col4a5 (Collagen alpha-5(IV) chain isoform X1) in Danio rerio

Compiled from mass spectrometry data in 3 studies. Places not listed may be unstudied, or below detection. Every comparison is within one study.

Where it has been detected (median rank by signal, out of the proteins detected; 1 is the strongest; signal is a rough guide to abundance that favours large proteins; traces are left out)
• embryo — rank 1200 of 7700 (1 study)
• gastrointestinal tract — rank 1100 of 1700 (1 study)
• larval trunk — rank 3600 of 6800 (1 study)